**VAMP8 – Vesicle-associated membrane protein 8, Homo sapiens (entries 1 to 227 of 681)**

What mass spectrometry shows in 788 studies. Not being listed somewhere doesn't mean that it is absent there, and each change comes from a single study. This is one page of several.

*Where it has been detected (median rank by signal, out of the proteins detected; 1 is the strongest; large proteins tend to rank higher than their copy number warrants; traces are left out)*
• lung airway cells | no. 64 of 1500 (1 study)
• leukemic stem/progenitor cells | no. 190 of 7800 (1 study)
• mobilized peripheral blood CD34+ cells | no. 280 of 8300 (1 study)
• PEO1 cells | no. 260 of 6300 (1 study)
• BeWo b30 cells | no. 210 of 4000 (1 study)
• Mono-Mac-6 cells | no. 290 of 6000 (1 study)
• SKM-1 cells | no. 300 of 6000 (1 study)
• ML-2 cells | no. 310 of 5800 (1 study)
• OV231 cells | no. 350 of 7200 (1 study)
• microglia | no. 370 of 7200 (1 study)
• bone marrow | no. 270 of 3800 (2 studies, 120 to 430)
• EOL-1 cells | no. 360 of 5900 (1 study)
• pancreatic ductal adenocarcinoma xenograft (Homo sapiens with Mus musculus) | no. 250 of 2800 (1 study)
• SIG-M5 cells | no. 380 of 5800 (1 study)
• OCI-AML2 cells | no. 380 of 5200 (2 studies, 250 to 510)
• MV4-11 cells | no. 420 of 6300 (6 studies, 220 to 660)
• monocytes | no. 290 of 3000 (3 studies, 240 to 640)
• PL-21 cells | no. 410 of 5700 (1 study)
• chorionic villus | no. 140 of 680 (1 study)
• PLB-985 cells | no. 460 of 5900 (1 study)
• intermediate monocytes | no. 380 of 4100 (1 study)
• MM6 cells | no. 470 of 5900 (1 study)
• esophageal epithelium | no. 310 of 2500 (1 study)
• NB4 cells | no. 450 of 4900 (2 studies, 430 to 480)
• neutrophils | no. 360 of 2900 (5 studies, 300 to 1300)
• AML cells | no. 510 of 5800 (4 studies, 370 to 4000)
• HL-60 cells | no. 500 of 5500 (4 studies, 350 to 3300)
• Kasumi-1 cells | no. 460 of 4500 (3 studies, 370 to 1800)
• OCI-AML5 cells | no. 540 of 5900 (1 study)
• skin organoid epidermis | no. 630 of 7100 (1 study)
• KG-1 cells | no. 630 of 6000 (1 study)
• MUTZ-3 cells | no. 540 of 4200 (1 study)
• melanoma tumor | no. 440 of 2700 (1 study)
• induced hepatocytes | no. 670 of 5900 (1 study)
• adipose tissue mast cells | no. 480 of 3000 (1 study)
• THP-1 cells (Homo sapiens with Semliki Forest virus) | no. 620 of 4900 (1 study)
• THP-1 cells | no. 600 of 4400 (19 studies, middle half 510 to 1000)
• CD34+ hematopoietic stem/progenitor cells | no. 760 of 7000 (1 study)
• MOLM-13 cells | no. 700 of 5800 (3 studies, 610 to 1100)
• A431 cells | no. 720 of 6200 (4 studies, 440 to 1600)
• skin mast cells | no. 500 of 2900 (1 study)
• pancreatic stroma | no. 420 of 2000 (1 study)
• hESC-derived organoids | no. 790 of 7200 (1 study)
• ME-1 cells | no. 710 of 5800 (1 study)
• OV81.2 cells | no. 810 of 7200 (1 study)
• monocyte-derived macrophages | no. 630 of 4300 (9 studies, middle half 540 to 800)
• bronchial epithelial cells (Homo sapiens with Severe acute respiratory syndrome-related coronavirus) | no. 720 of 5400 (1 study)
• limbal epithelial stem cells | no. 630 of 4100 (1 study)
• bronchial epithelial cells (Homo sapiens with Severe acute respiratory syndrome coronavirus 2) | no. 730 of 5400 (1 study)
• H460 cells | no. 820 of 6500 (1 study)
• OVCAR-3 cells | no. 900 of 7300 (3 studies, 300 to 1000)
• NCI-H292 cells | no. 850 of 6000 (1 study)
• Huh7 cells (Homo sapiens with Dengue virus) | no. 470 of 1800 (1 study)
• PSN1 cells | no. 1000 of 8900 (1 study)
• alveoli | no. 420 of 1400 (1 study)
• colon goblet cells | no. 920 of 6800 (1 study)
• iPSC-derived macrophages | no. 780 of 4500 (4 studies, 480 to 2800)
• blood neutrophils | no. 730 of 3800 (9 studies, middle half 540 to 920)
• BEAS-2B cells | no. 850 of 5100 (2 studies, 410 to 1300)
• small airway | no. 610 of 2600 (1 study)
• CD34+ bone marrow cells | no. 780 of 4100 (1 study)
• epidermal keratinocytes | no. 660 of 2900 (3 studies, 660 to 2100)
• bronchial epithelial cells | no. 740 of 3700 (3 studies, 430 to 760)
• C3A cells | no. 720 of 3400 (1 study)
• nasal epithelium ALI culture | no. 800 of 4300 (1 study)
• SET-2 cells | no. 950 of 5900 (1 study)
• OCI-AML3 cells | no. 820 of 4300 (3 studies, 730 to 1400)
• mammary xenograft tumor (Homo sapiens with Mus musculus) | no. 1100 of 8100 (1 study)
• low-density neutrophils | no. 710 of 3200 (1 study)
• monocyte-derived dendritic cells | no. 590 of 2100 (1 study)
• hepatocyte-like cells | no. 730 of 3300 (1 study)
• epidermis | no. 450 of 1200 (2 studies, 380 to 510)
• HGEK-16 gingival keratinocytes (Homo sapiens with Aggregatibacter aphrophilus with Aggregatibacter actinomycetemcomitans) | no. 740 of 3300 (1 study)
• U937 cells | no. 950 of 5400 (6 studies, 540 to 3300)
• 1411H cells | no. 600 of 2100 (1 study)
• bone marrow leukemic blasts | no. 610 of 2200 (1 study)
• nasal epithelium ALI culture (Homo sapiens with Severe acute respiratory syndrome coronavirus 2) | no. 870 of 4300 (1 study)
• AMO-1 cells | no. 980 of 5300 (1 study)
• LS1034 cells | no. 1200 of 7900 (1 study)
• CD8+ CAR-T cells | no. 1100 of 6400 (1 study)
• patient-derived tumoroids | no. 1100 of 6600 (1 study)
• CaOV3 cells | no. 980 of 5000 (1 study)
• EGI-1 cells | no. 1000 of 5800 (1 study)
• UT-7 cells | no. 1100 of 5900 (1 study)
• chronic lymphocytic leukemia cells | no. 860 of 3800 (3 studies, 700 to 1400)
• 3D bone model | no. 810 of 3300 (1 study)
• exocrine pancreas | no. 1100 of 5800 (2 studies, 800 to 1300)
• THP-1 macrophages | no. 980 of 4800 (9 studies, middle half 650 to 990)
• intestine | no. 700 of 2400 (2 studies, 540 to 850)
• Ramos cells | no. 1100 of 5400 (4 studies, 640 to 1900)
• keratinocytes | no. 940 of 4100 (6 studies, 400 to 2100)
• alveolar type 2 epithelial cells | no. 760 of 2600 (1 study)
• CD4+ CAR-T cells | no. 1100 of 5100 (1 study)
• CuFi-5 cells | no. 910 of 3700 (1 study)
• peripheral blood leukocytes | no. 960 of 4100 (1 study)
• KG-1a cells | no. 1200 of 6000 (1 study)
• stem cell-derived islets | no. 1000 of 4700 (1 study)
• SW480 cells | no. 1200 of 6700 (8 studies, middle half 1000 to 2700)
• HGEK-16 gingival keratinocytes (Homo sapiens with Aggregatibacter actinomycetemcomitans) | no. 890 of 3300 (1 study)
• N/TERT-1 keratinocytes | no. 1300 of 6900 (1 study)
• iPSC-derived microglia | no. 1100 of 4800 (4 studies, 680 to 2800)
• HK-2 cells | no. 1100 of 4600 (2 studies, 400 to 1700)
• lung tumor | no. 1100 of 5100 (4 studies, 680 to 1600)
• amniotic fluid cells | no. 830 of 2700 (1 study)
• pancreatic cancer cells | no. 1200 of 5100 (2 studies, 970 to 1300)
• H441 cells | no. 1400 of 7600 (3 studies, 560 to 1400)
• rectal cancer | no. 1000 of 4000 (1 study)
• pelvis | no. 1200 of 5400 (1 study)
• HMy2.C1R cells | no. 1400 of 7700 (1 study)
• epithelium overlying fibroblastic foci | no. 810 of 2500 (1 study)
• esophagus | no. 1100 of 4600 (4 studies, 460 to 2100)
• U1 cells (Homo sapiens with Human immunodeficiency virus 1) | no. 1300 of 6400 (1 study)
• transplanted colon organoids | no. 1100 of 4700 (1 study)
• platelets | no. 920 of 3100 (7 studies, 420 to 2000)
• Huh7 cells (Homo sapiens with Zika virus) | no. 700 of 1800 (1 study)
• MEG-01 cells | no. 1400 of 7300 (2 studies, 1200 to 1600)
• CD4+ T cells | no. 1200 of 5200 (4 studies, 800 to 1200)
• meningioma | no. 770 of 2100 (1 study)
• blood | no. 980 of 3400 (1 study)
• peripheral blood leukemia cells | no. 1300 of 5600 (3 studies, 910 to 1500)
• Huh7 cells (Homo sapiens with MERS coronavirus) | no. 1400 of 6900 (1 study)
• peripheral blood AML blasts | no. 1300 of 5500 (1 study)
• THP-1 cells (Homo sapiens with Mycobacterium marinum) | no. 940 of 3100 (1 study)
• ocular surface | no. 680 of 1600 (1 study)
• prostate cancer organoids | no. 1400 of 7100 (1 study)
• NUGC-4 cells | no. 830 of 2300 (1 study)
• placental villi | no. 970 of 3200 (1 study)
• AGS cells | no. 1200 of 5300 (3 studies, 1200 to 2600)
• HCC1937 cells | no. 1100 of 4100 (1 study)
• Huh7 cells (Homo sapiens with Poliovirus) | no. 730 of 1800 (1 study)
• HPAF-II cells | no. 910 of 2700 (3 studies, 110 to 1100)
• JHOC-5 cells | no. 1400 of 6900 (2 studies, 990 to 1900)
• head and neck squamous cell carcinoma tumor | no. 1700 of 9200 (1 study)
• honeycomb cyst airway | no. 1000 of 3500 (1 study)
• vertebra | no. 1300 of 5700 (1 study)
• macrophages | no. 1100 of 3600 (2 studies, 1000 to 1100)
• HGEK-16 gingival keratinocytes | no. 980 of 3100 (1 study)
• SD-1 cells | no. 1300 of 5700 (1 study)
• occipital artery | no. 1100 of 4200 (1 study)
• SCC61 cells | no. 1000 of 3300 (1 study)
• RERF-LC-KJ cells | no. 1000 of 3300 (1 study)
• breast tumor | no. 1100 of 3700 (8 studies, middle half 810 to 1500)
• pheochromocytoma cells | no. 1100 of 3600 (1 study)
• B-ALL cells | no. 770 of 1800 (1 study)
• prostate | no. 1200 of 4700 (2 studies, 1100 to 1300)
• sputum | no. 850 of 2200 (2 studies, 720 to 980)
• NCI-H1975 cells | no. 1400 of 5500 (2 studies, 1100 to 1600)
• ACH-3P cells | no. 940 of 2600 (1 study)
• tumor-associated macrophages | no. 1300 of 4700 (2 studies, 1100 to 1500)
• activated CD4+ T cells | no. 1100 of 3400 (1 study)
• MFM223 and MDA-MB-231 cells | no. 1600 of 6900 (1 study)
• H4 neuroglioma cells | no. 1100 of 3500 (1 study)
• gingival crevicular fluid (Homo sapiens with microbial community) | no. 930 of 2500 (1 study)
• vertebra bone marrow | no. 1400 of 5400 (1 study)
• HGEK-16 gingival keratinocytes (Homo sapiens with Aggregatibacter aphrophilus) | no. 1100 of 3300 (1 study)
• pancreatic ductal adenocarcinoma cells | no. 710 of 1400 (1 study)
• SW1990 cells | no. 1600 of 7000 (1 study)
• Huh7 cells | no. 1600 of 7000 (12 studies, middle half 1100 to 2400)
• HCT-15 cells | no. 1500 of 5900 (2 studies, 780 to 2100)
• lung | no. 1100 of 3100 (9 studies, middle half 960 to 1300)
• Burkitt lymphoma tumor | no. 1300 of 4900 (1 study)
• hepatic progenitor cells | no. 1100 of 3400 (1 study)
• naive B cells | no. 1100 of 3300 (2 studies, 760 to 1500)
• HEL92.1.7 cells | no. 1500 of 5800 (1 study)
• SK-BR-3 cells | no. 1300 of 4500 (2 studies, 730 to 1900)
• skull | no. 1300 of 4200 (2 studies, 1100 to 1400)
• induced regulatory T cells | no. 1200 of 3500 (1 study)
• JeKo-1 cells | no. 1400 of 5500 (1 study)
• EBC-1 cells | no. 1400 of 5000 (2 studies, 650 to 2100)
• pancreatic cancer cell lines | no. 1200 of 3500 (1 study)
• PC-3 cells | no. 1600 of 6600 (6 studies, 630 to 1900)
• T cells | no. 1200 of 3900 (6 studies, 640 to 1900)
• MDA-MB-231 cells | no. 1400 of 4600 (32 studies, middle half 920 to 2100)
• SEM cells | no. 1800 of 8100 (1 study)
• umbilical cord blood | no. 940 of 2200 (1 study)
• amnion | no. 920 of 2100 (1 study)
• Huh7 cells (Homo sapiens with SARS coronavirus) | no. 1600 of 6500 (1 study)
• nasal secretions | no. 750 of 1400 (1 study)
• metastatic tumor | no. 920 of 2100 (1 study)
• pelvis bone marrow | no. 1500 of 5500 (1 study)
• HT-29 cells | no. 1700 of 7100 (6 studies, 1100 to 3500)
• T47D cells | no. 1400 of 4800 (4 studies, 850 to 2100)
• saliva | no. 710 of 1200 (1 study)
• podocytes | no. 1100 of 2700 (2 studies, 960 to 1200)
• placenta barrier model | no. 1700 of 7000 (1 study)
• tonsil | no. 1200 of 3600 (2 studies, 990 to 1500)
• pancreatic tumor epithelium | no. 1200 of 3200 (1 study)
• MKN45 cells | no. 1000 of 2400 (1 study)
• Flp-In 293 cells | no. 1800 of 7700 (1 study)
• sperm | no. 1500 of 5000 (4 studies, 840 to 3900)
• epidermis of skin equivalent | no. 1300 of 3700 (1 study)
• ovarian tumor | no. 1800 of 7300 (3 studies, 1400 to 2000)
• BT-20 cells | no. 1600 of 6000 (2 studies, 850 to 2400)
• lung adenocarcinoma cells | no. 1800 of 7100 (2 studies, 1500 to 2100)
• trophoblast stem cells | no. 1500 of 5200 (2 studies, 1100 to 2000)
• kidney tubules | no. 1500 of 5000 (1 study)
• RPMI-8226 cells | no. 1700 of 6200 (2 studies, 1500 to 1800)
• LS180 cells | no. 2200 of 11000 (1 study)
• colon mucosa | no. 1500 of 4600 (2 studies, 1100 to 1800)
• liver metastasis | no. 1800 of 7000 (1 study)
• intrahepatic cholangiocarcinoma cell lines | no. 1100 of 2700 (1 study)
• circulating osteoprogenitor cells | no. 1200 of 2900 (1 study)
• trophectoderm-like cells | no. 2000 of 8600 (1 study)
• spleen | no. 1300 of 3200 (1 study)
• colon organoids | no. 1900 of 7500 (1 study)
• peripheral blood mononuclear cells | no. 1700 of 5900 (5 studies, 470 to 3800)
• pancreatic tumor | no. 1600 of 5100 (4 studies, 960 to 4500)
• intracellular in epithelial cells (Pseudomonas aeruginosa with Homo sapiens) | no. 1500 of 4200 (1 study)
• placental villi (Homo sapiens with Zika virus) | no. 1300 of 3200 (1 study)
• SKOV3-IP1 cells | no. 1800 of 6300 (1 study)
• epithelial cells | no. 1200 of 2900 (1 study)
• SQ20B cells | no. 1300 of 3200 (1 study)
• intestinal organoid monolayers (Homo sapiens with microbial community) | no. 1800 of 6300 (1 study)
• acute myeloid leukemia cells | no. 1500 of 4300 (1 study)
• CD8+ T cells | no. 1100 of 2400 (2 studies, 880 to 1400)
• synovial membrane | no. 1900 of 7000 (1 study)
• H1944 cells | no. 1200 of 2700 (1 study)
• Panc-1 cells | no. 1800 of 6200 (6 studies, 930 to 2700)
• skin-derived mast cells | no. 1500 of 4100 (1 study)
• blood platelets | no. 1200 of 2600 (4 studies, 380 to 2500)
• skin | no. 1700 of 5200 (3 studies, 1300 to 3300)
• HaCaT cells | no. 2000 of 7500 (4 studies, 1600 to 3800)
• SW480 and SW620 cells | no. 1400 of 3700 (1 study)
• kidney endothelial cells | no. 2200 of 8500 (1 study)
• HPAC cells | no. 1500 of 4300 (2 studies, 1400 to 1700)
• HEL cells | no. 1800 of 5500 (1 study)
• CFPAC-1 cells | no. 1100 of 2300 (1 study)